== mbc (Myoblast city, isoform B), Drosophila melanogaster ==

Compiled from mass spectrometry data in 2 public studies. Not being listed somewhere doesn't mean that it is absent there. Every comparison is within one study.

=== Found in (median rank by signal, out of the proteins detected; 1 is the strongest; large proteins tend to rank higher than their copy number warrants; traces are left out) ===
  S2R+ cells — #2200 of 4200 (1 study)
  prepupa — #3100 of 6900 (1 study)
  larva — #2900 of 5000 (1 study)

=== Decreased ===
  Drosophila S2R+ cells; Virilizer knockdown vs lacZ control knockdown: 1.7-fold (n=4)